# ADE6 Phosphoribosylformylglycinamidine synthase, Saccharomyces cerevisiae

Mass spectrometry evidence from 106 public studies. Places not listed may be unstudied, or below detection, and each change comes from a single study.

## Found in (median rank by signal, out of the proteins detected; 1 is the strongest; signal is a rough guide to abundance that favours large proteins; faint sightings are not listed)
* cultured cells | rank 210 of 2800 (93 studies, middle half 120 to 400)
* meiotic cells | rank 300 of 2600 (1 study)
* colonies | rank 390 of 2500 (1 study)

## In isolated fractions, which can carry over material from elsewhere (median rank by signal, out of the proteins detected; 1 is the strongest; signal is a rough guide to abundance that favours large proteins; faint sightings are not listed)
* cultured cells, soluble fraction | rank 120 of 2200 (4 studies, 16 to 190)
* cultured cells, vacuoles | rank 170 of 1200 (3 studies, 150 to 210)
* cultured cells, monosome fraction F1 | rank 180 of 1000 (1 study)
* cultured cells, cytosol | rank 290 of 2600 (1 study)
* cultured cells, insoluble fraction | rank 320 of 3000 (2 studies, 270 to 370)
* cultured cells, polysome fraction F2 (disomes) | rank 190 of 920 (1 study)
* cultured cells, chromatin | rank 460 of 4300 (2 studies, 340 to 570)
* cultured cells, heavy polysome fraction F5 | rank 180 of 680 (1 study)
* cultured cells, polysome fraction F4 | rank 210 of 810 (1 study)
* cultured cells, polysome fraction F3 | rank 220 of 840 (1 study)
* cultured cells, nucleus | rank 490 of 3400 (1 study)
* cultured cells, 12,000 g pellet | rank 890 of 3600 (1 study)
* cultured cells, 24,000 g pellet | rank 880 of 3400 (1 study)
* cultured cells, 3,000 g pellet | rank 1000 of 3900 (1 study)
* cultured cells, 1,000 g pellet | rank 1100 of 3900 (1 study)
* cultured cells, mitochondria | rank 1200 of 4100 (1 study)
* cultured cells, 6,000 g pellet | rank 1200 of 4000 (1 study)

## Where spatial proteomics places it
* cytosol | yeast cells

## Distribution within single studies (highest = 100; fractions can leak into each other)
* fractions of cultured cells: whole 100, crude membranes 13, ER membranes, Rtn1 immunoisolation 11, carbonate-washed membranes 8
* fractions of cultured cells: 100 kDa filter retentate 100, 50 kDa filter retentate 37, 30 kDa filter retentate 2
* fractions of cultured cells: cytosol 100, 3,000 g pellet 27, 1,000 g pellet 23, 6,000 g pellet 20, down to 78,000 g pellet 6

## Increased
* 46 °C for 30 min vs 25 °C, in soluble fraction of Saccharomyces cerevisiae cultures: 1.7x (n=3)
* NatA catalytic subunit (naa10) knockout vs wild type, both in synthetic complete medium at 30 °C, in BY4741 yeast cells: 1.7x (n=4)
* Hsf1 depletion with Msn2/Msn4 deletion vs wild type, at 37 °C for 60 min, in Saccharomyces cerevisiae cells: 1.8x (n=3)
* Hsf1 depletion with Msn2/Msn4 deletion vs control strain, at 37 °C for 30 min, in Saccharomyces cerevisiae anchor-away strain cells: 1.5x (n=3)
* desiccated and rehydrated soluble fraction vs total lysate, in clarified lysate of Saccharomyces cerevisiae BY4742 cells from log-phase culture: 1.6x (n=3)

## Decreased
* tunicamycin (4 h) vs untreated, in wild-type Saccharomyces cerevisiae cells grown in SCD medium: 1.8x (n=4)
* NatB catalytic subunit (naa20) knockout vs wild type, both in synthetic complete medium at 30 °C, in BY4741 yeast cells: 1.6x (n=4)
* H2O2 (0.4 mM, 1 h) vs unstressed, eIF4G1-only strain, in Saccharomyces cerevisiae homogenic eIF4G1-only strain cells grown in SCD medium: 1.5x (n=4)
* 2 ug/ml tunicamycin (3 h) vs untreated, in whole-cell homogenate of Saccharomyces cerevisiae (strain SSY122) cells grown in SCD medium: 1.7x (n=3)
* ethanol vs glucose as carbon source, wild type, in Saccharomyces cerevisiae cells: 1.5x (n=4)

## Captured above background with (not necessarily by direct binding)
* HA-PUB1 mutant N pull-down vs background control pull-down, in anti-HA pull-downs from Saccharomyces cerevisiae cell lysates: quantified only in PUB1 mutant N (n=5)

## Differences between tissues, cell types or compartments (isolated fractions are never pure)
* pellet vs supernatant fraction, unstressed, in high-speed sedimentation fractions of cross-linked lysate of Saccharomyces cerevisiae cells expressing Myc-tagged Tpk3: 17x lower (n=3)
* Elo3-isolated ER membranes vs whole cell lysate, in Saccharomyces cerevisiae cells expressing Elo3 bait grown in SCD complete medium: 5.6x lower (n=3)
* Rtn1-isolated ER membranes vs whole cell lysate, in Saccharomyces cerevisiae cells expressing Rtn1 bait grown in SCD complete medium: 5x lower (n=3)